# Danio rerio ctsa Carboxypeptidase

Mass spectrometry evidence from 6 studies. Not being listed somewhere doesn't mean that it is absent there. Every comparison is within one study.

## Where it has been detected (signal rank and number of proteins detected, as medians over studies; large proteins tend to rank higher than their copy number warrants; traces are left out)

* gastrointestinal tract: rank 110 of 1700 (1 study)
* PAC2 cells: rank 460 of 6400 (1 study)
* larva: rank 1100 of 6000 (1 study)
* larval trunk: rank 1500 of 5700 (1 study)
* eye: rank 1900 of 2700 (1 study)
* ventricle: rank 3400 of 5000 (1 study)

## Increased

* whole eyes of adult zebrafish; bbs1 knockout vs wild type: 3.1x (n=4)
* zebrafish PAC2 embryonic cell line cultured cells; day 28 (late stationary phase) vs day 4 (early exponential phase): 2.8x (n=3)
* zebrafish PAC2 embryonic cell line cultured cells; day 18 (early stationary phase) vs day 7 (mid-exponential phase): 2.2x (n=3)